Title: Escherichia coli cynR (HTH-type transcriptional regulator CynR)

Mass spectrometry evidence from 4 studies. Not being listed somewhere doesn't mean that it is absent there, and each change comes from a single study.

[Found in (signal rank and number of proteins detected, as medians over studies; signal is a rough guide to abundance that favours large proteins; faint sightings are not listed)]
- cultured cells (Escherichia coli with Escherichia virus T7)	#1900 of 2700 (1 study)

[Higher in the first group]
- lon E240K suppressor vs rnpA49 parent, both at 30 C, in Escherichia coli K-12 MG1655 cultures: 1.3× (n=2)
- lon E240K suppressor vs rnpA49 parent, both at 40 C, in Escherichia coli K-12 MG1655 cultures: 1.8× (n=2)
- 5x rnpA49 amplification vs rnpA49 parent, both at 40 C, in Escherichia coli K-12 MG1655 cultures: 2.5× (n=2)

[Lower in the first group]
- Resc4 expression vs natural metC expression, in soluble fraction of E. coli delta metC cells grown in minimal medium to stationary phase: quantified only in metC soluble (n=3)

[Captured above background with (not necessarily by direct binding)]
- DXPS pull-down vs blank control, in pull-downs from Escherichia coli MG1655 lysate with His-tag immobilized DXPS: 3.3× (n=3, technical repeats)